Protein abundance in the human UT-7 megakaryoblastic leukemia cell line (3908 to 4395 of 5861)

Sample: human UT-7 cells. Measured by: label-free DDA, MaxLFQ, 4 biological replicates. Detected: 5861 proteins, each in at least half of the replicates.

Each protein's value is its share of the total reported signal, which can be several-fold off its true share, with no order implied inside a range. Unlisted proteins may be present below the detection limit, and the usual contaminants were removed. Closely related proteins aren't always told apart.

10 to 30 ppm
AP2-associated protein kinase 1 (AAK1); sn-1-specific diacylglycerol lipase ABHD11 (ABHD11); Lysophosphatidylserine lipase ABHD12 (ABHD12); Acyl-CoA-binding domain-containing protein 5 (ACBD5); Malonate--CoA ligase ACSF3, mitochondrial (ACSF3); Acyl-coenzyme A synthetase ACSM3, mitochondrial (ACSM3); Adenosine deaminase (ADA); Adhesion G protein-coupled receptor E5 (ADGRE5); AFG1-like ATPase (AFG1L); ATPase family gene 2 protein homolog B (AFG2B); Aftiphilin (AFTPH).
1-acyl-sn-glycerol-3-phosphate acyltransferase alpha (AGPAT1); Proline-rich AKT1 substrate 1 (AKT1S1); Alpha-1,3/1,6-mannosyltransferase ALG2 (ALG2); Dolichyl pyrophosphate Glc1Man9GlcNAc2 alpha-1,3-glucosyltransferase (ALG8); E3 ubiquitin-protein ligase AMFR (AMFR); Anaphase-promoting complex subunit 4 (ANAPC4); Angiopoietin-related protein 6 (ANGPTL6); Anoctamin-6 (ANO6); AP-1 complex subunit sigma-2 (AP1S2); DNA dC->dU-editing enzyme APOBEC-3B (APOBEC3B); Rho GTPase-activating protein 30 (ARHGAP30).
ADP-ribosylation factor-like protein 2 (ARL2); ADP-ribosylation factor-like protein 2-binding protein (ARL2BP); Arf-GAP with SH3 domain, ANK repeat and PH domain-containing protein 1 (ASAP1); Ankyrin repeat and SOCS box protein 9 (ASB9); ASNSD1 upstream open reading frame protein (ASDURF); Asparagine synthetase [glutamine-hydrolyzing] (ASNS); Autophagy-related protein 16-1 (ATG16L1); Autophagy protein 5 (ATG5); Autophagy-related protein 9A (ATG9A); Serine-protein kinase ATM (ATM); Sodium/potassium-transporting ATPase subunit beta-1 (ATP1B1).
Calcium-transporting ATPase type 2C member 1 (ATP2C1); V-type proton ATPase subunit S1 (ATP6AP1); V-type proton ATPase subunit D (ATP6V1D); BRISC and BRCA1-A complex member 2 (BABAM2); BAR/IMD domain-containing adapter protein 2 (BAIAP2); Bromodomain adjacent to zinc finger domain protein 2A (BAZ2A); Beclin-1 (BECN1); Dual E2 ubiquitin-conjugating enzyme/E3 ubiquitin-protein ligase BIRC6 (BIRC6); Biogenesis of lysosome-related organelles complex 1 subunit 3 (BLOC1S3); BCL2/adenovirus E1B 19 kDa protein-interacting protein 2 (BNIP2); Bromodomain-containing protein 7 (BRD7).
BUD13 homolog (BUD13); UPF0690 protein C1orf52 (C1orf52); C2 domain-containing protein 5 (C2CD5); Calmodulin-regulated spectrin-associated protein 1 (CAMSAP1); Probable cysteine--tRNA ligase, mitochondrial (CARS2); Protein CASC3 (CASC3); Caspase-6 (CASP6); Caveolae-associated protein 2 (CAVIN2); Coiled-coil and C2 domain-containing protein 1B (CC2D1B); Coiled-coil domain-containing protein 134 (CCDC134); Mitochondrial potassium channel (CCDC51).
Thyroid transcription factor 1-associated protein 26 (CCDC59); Coiled-coil domain-containing protein 91 (CCDC91); G2/mitotic-specific cyclin-B2 (CCNB2); Cyclin-Y (CCNY); Vacuolar fusion protein CCZ1 homolog (CCZ1/CCZ1B); CMRF35-like molecule 8 (CD300A); Tumor necrosis factor receptor superfamily member 5 (CD40); SLAM family member 5 (CD84); Serine/threonine-protein kinase MRCK beta (CDC42BPB); Cell division control protein 45 homolog (CDC45); Sororin (CDCA5).
Cyclin-dependent kinase 13 (CDK13); Cyclin-dependent kinase 8 (CDK8); Major centromere autoantigen B (CENPB); Centrosomal protein of 41 kDa (CEP41); Centrosomal protein of 55 kDa (CEP55); Choline/ethanolaminephosphotransferase 1 (CEPT1); Properdin (CFP); Charged multivesicular body protein 3 (CHMP3); Polyribonucleotide 5'-hydroxyl-kinase Clp1 (CLP1); Claspin (CLSPN); CKLF-like MARVEL transmembrane domain-containing protein 5 (CMTM5).
CCR4-NOT transcription complex subunit 7 (CNOT7); Cytochrome c oxidase assembly factor 4 homolog, mitochondrial (COA4); Conserved oligomeric Golgi complex subunit 1 (COG1); Conserved oligomeric Golgi complex subunit 4 (COG4); COMM domain-containing protein 10 (COMMD10); COMM domain-containing protein 5 (COMMD5); COMM domain-containing protein 8 (COMMD8); Ubiquinone biosynthesis monooxygenase COQ6, mitochondrial (COQ6); Heme A synthase COX15 (COX15); Carboxypeptidase Q (CPQ); Probable serine carboxypeptidase CPVL (CPVL).
EF-hand calcium-binding domain-containing protein 4B (CRACR2A); Protein cereblon (CRBN); Protein CREG1 (CREG1); Ketimine reductase mu-crystallin (CRYM); Cystathionine gamma-lyase (CTH); Copper homeostasis protein cutC homolog (CUTC); Pre-mRNA-splicing factor CWC25 homolog (CWC25); Dynactin subunit 6 (DCTN6); Sphingolipid delta(4)-desaturase DES1 (DEGS1); DENN domain-containing protein 10 (DENND10/DENND10P1); DENN domain-containing protein 4B (DENND4B).
DEP domain-containing mTOR-interacting protein (DEPTOR); Dehydrogenase/reductase SDR family member 11 (DHRS11); Dehydrogenase/reductase SDR family member 7 (DHRS7); Dehydrogenase/reductase SDR family member 9 (DHRS9); ATP-dependent RNA helicase DHX33 (DHX33); Probable ATP-dependent RNA helicase DHX35 (DHX35); Dynein axonemal assembly factor 10 (DNAAF10); DnaJ homolog subfamily C member 21 (DNAJC21); 5-hydroxymethyl-dUMP N-hydrolase (DNPH1); Dolichyldiphosphatase 1 (DOLPP1); 2-(3-amino-3-carboxypropyl)histidine synthase subunit 1 (DPH1).
Dolichol-phosphate mannosyltransferase subunit 3 (DPM3); Kinetochore-associated protein DSN1 homolog (DSN1); Segment polarity protein dishevelled homolog DVL-1 (DVL1/DVL1P1); Segment polarity protein dishevelled homolog DVL-2 (DVL2); Dynein light chain Tctex-type 1 (DYNLT1); Transcription factor E2F4 (E2F4); Protein ecdysoneless homolog (ECD); Eukaryotic elongation factor 2 kinase (EEF2K); EH domain-containing protein 3 (EHD3); Peroxisomal bifunctional enzyme (EHHADH); Etoposide-induced protein 2.4 homolog (EI24).
Eukaryotic translation initiation factor 4E transporter (EIF4ENIF1); ETS-related transcription factor Elf-1 (ELF1); Very long chain fatty acid elongase 1 (ELOVL1); ER membrane protein complex subunit 3 (EMC3); Ephrin type-B receptor 4 (EPHB4); Erbin (ERBIN); ERI1 exoribonuclease 3 (ERI3); Ethanolamine kinase 1 (ETNK1); Exosome complex component CSL4 (EXOSC1); Protein phosphatase EYA3 (EYA3); Fatty acid desaturase 3 (FADS3).
Protein FAM107B (FAM107B); Glycosaminoglycan xylosylkinase (FAM20B); Protein FAM83D (FAM83D); Phenylalanine--tRNA ligase, mitochondrial (FARS2); Adrenodoxin, mitochondrial (FDX1); Ferredoxin-2, mitochondrial (FDX2); FGFR1 oncogene partner 2 (FGFR1OP2); Acidic fibroblast growth factor intracellular-binding protein (FIBP); Formin-binding protein 4 (FNBP4); Forkhead box protein K2 (FOXK2); FAD-dependent oxidoreductase domain-containing protein 1 (FOXRED1).
Ferric-chelate reductase 1 (FRRS1); tRNA (cytidine(32)/guanosine(34)-2'-O)-methyltransferase (FTSJ1); Plasma alpha-L-fucosidase (FUCA2); Alpha-(1,6)-fucosyltransferase (FUT8); Guanylate-binding protein 4 (GBP4); GRIP and coiled-coil domain-containing protein 1 (GCC1); Gem-associated protein 8 (GEMIN8); Golgi to ER traffic protein 4 homolog (GET4); Zinc finger protein Gfi-1 (GFI1); ADP-ribosylation factor-binding protein GGA2 (GGA2); Glia maturation factor beta (GMFB).
Geminin (GMNN); EKC/KEOPS complex subunit GON7 (GON7); GPI-anchor transamidase component GPAA1 (GPAA1); Glycerol-3-phosphate acyltransferase 4 (GPAT4); G patch domain-containing protein 1 (GPATCH1); Glycerol-3-phosphate dehydrogenase 1-like protein (GPD1L); Protein Aster-A (GRAMD1A); Maleylacetoacetate isomerase (GSTZ1); Transcription initiation factor IIA subunit 2 (GTF2A2); General transcription factor IIH subunit 1 (GTF2H1); General transcription factor IIH subunit 3 (GTF2H3).
Histone H1.10 (H1-10); GDH/6PGL endoplasmic bifunctional protein (H6PD); Histidine--tRNA ligase, mitochondrial (HARS2); HAUS augmin-like complex subunit 5 (HAUS5); Hemoglobin subunit theta-1 (HBQ1); Guanosine-3',5'-bis(diphosphate) 3'-pyrophosphohydrolase MESH1 (HDDC3); Hepatoma-derived growth factor-related protein 3 (HDGFL3); Probable helicase with zinc finger domain (HELZ); Abasic site processing protein HMCES (HMCES); HCLS1-binding protein 3 (HS1BP3); Putative heat shock protein HSP 90-beta 4 (HSP90AB4P).
Iron-sulfur cluster assembly factor IBA57, mitochondrial (IBA57); Interferon gamma receptor 1 (IFNGR1); Protein IMPACT (IMPACT); SOSS complex subunit C (INIP); Integrator complex subunit 10 (INTS10); Integrator complex subunit 12 (INTS12); Interleukin-1 receptor-associated kinase 1 (IRAK1); Probable E3 ubiquitin-protein ligase IRF2BPL (IRF2BPL); Integrin beta-7 (ITGB7); Protein jagunal homolog 1 (JAGN1); Protein Jumonji (JARID2).
ER lumen protein-retaining receptor 2 (KDELR2); Lysine-specific demethylase 3A (KDM3A); Lysine-specific demethylase 4B (KDM4B); 3-ketodihydrosphingosine reductase (KDSR); Protein KHNYN (KHNYN); Uncharacterized protein KIAA1143 (KIAA1143); L-2-hydroxyglutarate dehydrogenase, mitochondrial (L2HGDH); Galectin-3 (LGALS3); LIM domain-containing protein 1 (LIMD1); Rhombotin-2 (LMO2); Endoplasmic reticulum junction formation protein lunapark (LNPK).
Lysophosphatidylcholine acyltransferase 1 (LPCAT1); Leucine-rich repeat-containing protein 41 (LRRC41); Leucine-rich repeat-containing protein 57 (LRRC57); Leucine-rich repeat-containing protein 58 (LRRC58); E3 ubiquitin-protein ligase LRSAM1 (LRSAM1); LYR motif-containing protein 4 (LYRM4); Alpha-mannosidase 2 (MAN2A1); Alpha-mannosidase 2x (MAN2A2); Mitogen-activated protein kinase 3 (MAPK3); E3 ubiquitin-protein ligase MARCHF5 (MARCHF5); Megakaryocyte-associated tyrosine-protein kinase (MATK).
Methyl-CpG-binding domain protein 1 (MBD1); Acyl-coenzyme A thioesterase MBLAC2 (MBLAC2); Chromatin modification-related protein MEAF6 (MEAF6); Mediator of RNA polymerase II transcription subunit 17 (MED17); Mediator of RNA polymerase II transcription subunit 24 (MED24); Mediator of RNA polymerase II transcription subunit 27 (MED27); Mediator of RNA polymerase II transcription subunit 29 (MED29); Homeobox protein Meis1 (MEIS1); Methyltransferase-like 26 (METTL26); MAX gene-associated protein (MGA); Alpha-1,3-mannosyl-glycoprotein 2-beta-N-acetylglucosaminyltransferase (MGAT1).
[F-actin]-monooxygenase MICAL2 (MICAL2); Migration and invasion enhancer 1 (MIEN1); MIT domain-containing protein 1 (MITD1); Mixed lineage kinase domain-like protein (MLKL); Multiple myeloma tumor-associated protein 2 (MMTAG2); Mitochondrial pyruvate carrier 2 (MPC2); MRG/MORF4L-binding protein (MRGBP); rRNA methyltransferase 3, mitochondrial (MRM3); Large ribosomal subunit protein bL28m (MRPL28); Small ribosomal subunit protein uS11m (MRPS11); Small ribosomal subunit protein uS12m (MRPS12).
Small ribosomal subunit protein uS15m (MRPS15); ATP synthase F(0) complex subunit 8 (MT-ATP8); Mitochondrial carrier homolog 1 (MTCH1); Translation initiation factor IF-2, mitochondrial (MTIF2); Phosphatidylinositol-3,5-bisphosphate 3-phosphatase MTMR6 (MTMR6); Methionine synthase reductase (MTRR); Multivesicular body subunit 12A (MVB12A); Mevalonate kinase (MVK); Myeloid differentiation primary response protein MyD88 (MYD88); Unconventional myosin-XVIIIa (MYO18A); N-alpha-acetyltransferase 35, NatC auxiliary subunit (NAA35).
NGFI-A-binding protein 2 (NAB2); Nck-associated protein 1 (NCKAP1); Bifunctional heparan sulfate N-deacetylase/N-sulfotransferase 1 (NDST1); NADH dehydrogenase [ubiquinone] 1 beta subcomplex subunit 1 (NDUFB1); NADH dehydrogenase [ubiquinone] 1 beta subcomplex subunit 8, mitochondrial (NDUFB8); Nectin-1 (NECTIN1); Protein NEDD1 (NEDD1); E3 ubiquitin-protein ligase NEDD4-like (NEDD4L); Serine/threonine-protein kinase Nek7 (NEK7); Nuclear envelope integral membrane protein 1 (NEMP1); Neogenin (NEO1).
Nuclear transcription factor Y subunit beta (NFYB); Nuclear transcription factor Y subunit gamma (NFYC); NK-tumor recognition protein (NKTR); Neurolysin, mitochondrial (NLN); Nicotinamide/nicotinic acid mononucleotide adenylyltransferase 1 (NMNAT1); NAD(P)H dehydrogenase [quinone] 1 (NQO1); Nuclear receptor-binding factor 2 (NRBF2); Non-structural maintenance of chromosomes element 1 homolog (NSMCE1); Non-structural maintenance of chromosomes element 3 homolog (NSMCE3); Nuclear speckle splicing regulatory protein 1 (NSRP1); 5-cytosine rRNA methyltransferase NSUN4 (NSUN4).
tRNA (cytosine(72)-C(5))-methyltransferase NSUN6 (NSUN6); 5'(3')-deoxyribonucleotidase, cytosolic type (NT5C); ADP-ribose pyrophosphatase, mitochondrial (NUDT9); Nucleoporin NUP42 (NUP42); ORC ubiquitin ligase 1 (OBI1); Protein odr-4 homolog (ODR4); Centriole and centriolar satellite protein OFD1 (OFD1); Oxysterol-binding protein-related protein 3 (OSBPL3); Poly(ADP-ribose) glycohydrolase (PARG); POZ-, AT hook-, and zinc finger-containing protein 1 (PATZ1); PAX-interacting protein 1 (PAXIP1).
Pre-B-cell leukemia transcription factor-interacting protein 1 (PBXIP1); Pterin-4-alpha-carbinolamine dehydratase (PCBD1); Polycomb group RING finger protein 6 (PCGF6); mRNA (2'-O-methyladenosine-N(6)-)-methyltransferase (PCIF1); Phosphoenolpyruvate carboxykinase [GTP], mitochondrial (PCK2); 3-phosphoinositide-dependent protein kinase 1 (PDPK1/PDPK2P); All trans-polyprenyl-diphosphate synthase PDSS2 (PDSS2); Chronophin (PDXP); PDZ domain-containing protein 8 (PDZD8); PHD finger protein 14 (PHF14); Histone lysine demethylase PHF8 (PHF8).
Phosphorylase b kinase regulatory subunit alpha, liver isoform (PHKA2); Phosphorylase b kinase gamma catalytic chain, liver/testis isoform (PHKG2); E3 SUMO-protein ligase PIAS1 (PIAS1); Membrane-associated tyrosine- and threonine-specific cdc2-inhibitory kinase (PKMYT1); Phospholipase D1 (PLD1); 5'-3' exonuclease PLD3 (PLD3); Pleckstrin (PLEK); Pleckstrin homology domain-containing family A member 2 (PLEKHA2); Plastin-1 (PLS1); GDP-fucose protein O-fucosyltransferase 2 (POFUT2); Protein O-glucosyltransferase 1 (POGLUT1).
Protein O-glucosyltransferase 3 (POGLUT3); DNA polymerase beta (POLB); DNA polymerase delta subunit 3 (POLD3); DNA polymerase subunit gamma-1 (POLG); DNA polymerase subunit gamma-2 (POLG2); DNA-directed RNA polymerase I subunit RPA43 (POLR1F); Nuclear envelope pore membrane protein POM 121C (POM121C); POU domain, class 2, transcription factor 1 (POU2F1); Protein phosphatase 1H (PPM1H); Protoporphyrinogen oxidase (PPOX); Protein phosphatase 1 regulatory subunit 21 (PPP1R21).
Serine/threonine-protein phosphatase 6 regulatory subunit 2 (PPP6R2); Prolyl endopeptidase-like (PREPL); Phosphatidylinositol 3,4,5-trisphosphate-dependent Rac exchanger 1 protein (PREX1); Protein kinase C delta type (PRKCD); Proline and serine-rich protein 2 (PROSER2); Proline-rich protein 11 (PRR11); Protein PRRC2B (PRRC2B); Presenilin-1 (PSEN1); Pseudouridylate synthase PUS7L (PUS7L); R3H domain-containing protein 1 (R3HDM1); Ras-related protein Rab-24 (RAB24).
Ral GTPase-activating protein subunit beta (RALGAPB); RNA guanine-N7 methyltransferase activating subunit (RAMAC); Ran guanine nucleotide release factor (RANGRF); Rap1 GTPase-activating protein 2 (RAP1GAP2); Rap guanine nucleotide exchange factor 6 (RAPGEF6); RanBP-type and C3HC4-type zinc finger-containing protein 1 (RBCK1); RNA-binding protein 38 (RBM38/RBM24); RNA-binding motif, single-stranded-interacting protein 1 (RBMS1); Recombining binding protein suppressor of hairless (RBPJ); RNA-binding protein with multiple splicing 2 (RBPMS2); Retinol dehydrogenase 14 (RDH14).
Man(5)GlcNAc(2)-PP-dolichol translocation protein RFT1 (RFT1); RanBP2-like and GRIP domain-containing protein 3 (RGPD3); Ammonium transporter Rh type A (RHAG); Rapamycin-insensitive companion of mTOR (RICTOR); RAD50-interacting protein 1 (RINT1); Serine/threonine-protein kinase RIO2 (RIOK2); Required for meiotic nuclear division protein 1 homolog (RMND1); Reactive oxygen species modulator 1 (ROMO1); Ribonuclease P protein subunit p38 (RPP38); Ribosomal protein S6 kinase beta-1 (RPS6KB1); Pseudouridylate synthase RPUSD4, mitochondrial (RPUSD4).
Lysine-specific demethylase 9 (RSBN1); Serine/Arginine-related protein 53 (RSRC1); NAD(P)H oxidoreductase RTN4IP1, mitochondrial (RTN4IP1); RUS family member 1 (RUSF1); Retinoic acid receptor RXR-beta (RXRB); RING1 and YY1-binding protein (RYBP); Sacsin (SACS); Histone deacetylase complex subunit SAP30 (SAP30); SAM and SH3 domain-containing protein 3 (SASH3); Scavenger receptor class B member 1 (SCARB1); Lysosome membrane protein 2 (SCARB2).
Stearoyl-CoA desaturase (SCD); Sec1 family domain-containing protein 2 (SCFD2); Selenocysteine lyase (SCLY); Splicing regulator SDE2 (SDE2); Signal peptidase complex catalytic subunit SEC11C (SEC11C); Sentrin-specific protease 3 (SENP3); Histone-lysine N-methyltransferase SETD1A (SETD1A); Histone-lysine N-methyltransferase SETDB1 (SETDB1); SH3 and multiple ankyrin repeat domains protein 3 (SHANK3); SHC SH2 domain-binding protein 1 (SHCBP1); Serine hydroxymethyltransferase, cytosolic (SHMT1).
E3 ubiquitin-protein ligase SHPRH (SHPRH); NAD-dependent protein deacylase sirtuin-6 (SIRT6); SKA complex subunit 1 (SKA1); Sodium-dependent phosphate transporter 1 (SLC20A1); Mitochondrial 2-oxodicarboxylate carrier (SLC25A21); ADP/ATP translocase 1 (SLC25A4); Long-chain fatty acid transport protein 4 (SLC27A4); Adenosine 3'-phospho 5'-phosphosulfate transporter 1 (SLC35B2); Zinc transporter ZIP11 (SLC39A11); Metal cation symporter ZIP14 (SLC39A14); Mothers against decapentaplegic homolog 1 (SMAD1).
Mothers against decapentaplegic homolog 2 (SMAD2); SWI/SNF-related matrix-associated actin-dependent regulator of chromatin subfamily A-like protein 1 (SMARCAL1); Nonsense-mediated mRNA decay factor SMG9 (SMG9); Small integral membrane protein 11 (SMIM11); Vacuolar-sorting protein SNF8 (SNF8); Sterol O-acyltransferase 1 (SOAT1); Transcription factor Sp3 (SP3); Spastin (SPAST); Protein Spindly (SPDL1); Cytospin-B (SPECC1); Cytospin-A (SPECC1L).
Transcription factor PU.1 (SPI1); Spindlin-1 (SPIN1); Protein spinster homolog 1 (SPNS1); Protein SPT2 homolog (SPTY2D1); Sulfiredoxin-1 (SRXN1); CMP-N-acetylneuraminate-beta-galactosamide-alpha-2,3-sialyltransferase 4 (ST3GAL4); Suppressor of tumorigenicity 7 protein (ST7); Signal-transducing adaptor protein 1 (STAP1); STING ER exit protein (STEEP1); Serine/threonine-protein kinase 38-like (STK38L); Syntaxin-16 (STX16).
Syntaxin-17 (STX17); Syntaxin-8 (STX8); Inactive C-alpha-formylglycine-generating enzyme 2 (SUMF2); SUN domain-containing protein 1 (SUN1); Surfeit locus protein 2 (SURF2); Small VCP/p97-interacting protein (SVIP); Synaptojanin-2-binding protein (SYNJ2BP); Transcription initiation factor TFIID subunit 2 (TAF2); Transcription initiation factor TFIID subunit 5 (TAF5); TAF6-like RNA polymerase II p300/CBP-associated factor-associated factor 65 kDa subunit 6L (TAF6L); RISC-loading complex subunit TARBP2 (TARBP2).
Tax1-binding protein 1 (TAX1BP1); TBC1 domain family member 22A (TBC1D22A); TBC1 domain family member 24 (TBC1D24); TATA box-binding protein-like 1 (TBPL1); Tyrosyl-DNA phosphodiesterase 2 (TDP2); Tudor and KH domain-containing protein (TDRKH); Testis-expressed protein 264 (TEX264); Testis-expressed protein 30 (TEX30); Trimethylguanosine synthase (TGS1); tRNA (32-2'-O)-methyltransferase regulator THADA (THADA); Protein THEMIS2 (THEMIS2).
tRNA (guanine(6)-N(2))-methyltransferase THUMP3 (THUMPD3); Mitochondrial import inner membrane translocase subunit Tim17-A (TIMM17A); Mitochondrial import inner membrane translocase subunit Tim17-B (TIMM17B); Metalloproteinase inhibitor 1 (TIMP1); Protein kish-A (TMEM167A); Transmembrane protein 192 (TMEM192); Transmembrane protein 201 (TMEM201); Transmembrane protein 209 (TMEM209); Transmembrane protein 263 (TMEM263); Transmembrane protein 41A (TMEM41A); Mechanosensitive cation channel TMEM63A (TMEM63A).
Transmembrane protein 70, mitochondrial (TMEM70); Thioredoxin-related transmembrane protein 4 (TMX4); Torsin-1B (TOR1B); TraB domain-containing protein (TRABD); TRAF3-interacting JNK-activating modulator (TRAF3IP3); Trafficking protein particle complex subunit 11 (TRAPPC11); Trafficking protein particle complex subunit 4 (TRAPPC4); TP53-regulated inhibitor of apoptosis 1 (TRIAP1); E3 ubiquitin-protein ligase TRIM21 (TRIM21); tRNA (guanine(10)-N(2))-methyltransferase TRMT11 (TRMT11); Tuberin (TSC2).
Thiosulfate:glutathione sulfurtransferase (TSTD1); Tetratricopeptide repeat protein 13 (TTC13); TELO2-interacting protein 2 (TTI2); Twinfilin-1 (TWF1); Thioredoxin-like protein 4A (TXNL4A); tRNA wybutosine-synthesizing protein 3 homolog (TYW3); Ubiquitin-associated domain-containing protein 2 (UBAC2); Ubiquitin-conjugating enzyme E2 B (UBE2B); Ubiquitin-conjugating enzyme E2 R2 (UBE2R2); Ubiquitin-like protein 7 (UBL7); Ubiquilin-2 (UBQLN2).
Ufm1-specific protease 2 (UFSP2); E3 ubiquitin-protein ligase UHRF2 (UHRF2); Upstream stimulatory factor 1 (USF1); Ubiquitin carboxyl-terminal hydrolase 3 (USP3); Ubiquitin carboxyl-terminal hydrolase 32 (USP32); Probable U3 small nucleolar RNA-associated protein 11 (UTP11); Vesicle-associated membrane protein 4 (VAMP4); Vitamin K epoxide reductase complex subunit 1 (VKORC1); Vacuole membrane protein 1 (VMP1); Vacuolar protein sorting-associated protein 37B (VPS37B); Vacuolar protein sorting-associated protein 72 homolog (VPS72).
von Willebrand factor A domain-containing protein 5A (VWA5A); Putative WAS protein family homolog 3 (WASH3P/WASH2P/WASHC1); WD repeat-containing protein 37 (WDR37); WD repeat-containing protein 48 (WDR48); WD repeat domain phosphoinositide-interacting protein 2 (WIPI2); Xaa-Pro aminopeptidase 3 (XPNPEP3); Xyloside xylosyltransferase 1 (XXYLT1); Tyrosine-protein kinase Yes (YES1); Protein YIF1B (YIF1B); Protein YIPF5 (YIPF5); Threonylcarbamoyl-AMP synthase (YRDC).
Abscission/NoCut checkpoint regulator (ZFYVE19); Zinc finger MIZ domain-containing protein 1 (ZMIZ1); Zinc finger MYM-type protein 2 (ZMYM2); Zinc finger protein 148 (ZNF148); Zinc finger protein 22 (ZNF22); Zinc finger protein 280C (ZNF280C); Zinc finger protein 281 (ZNF281); Zinc finger protein 384 (ZNF384); Zinc finger protein 460 (ZNF460); Zinc finger protein 592 (ZNF592); Zinc finger protein 593 (ZNF593).
Zinc finger protein 609 (ZNF609); Zinc finger protein 830 (ZNF830); Outer kinetochore KNL1 complex subunit ZWINT (ZWINT); Zinc finger ZZ-type and EF-hand domain-containing protein 1 (ZZEF1).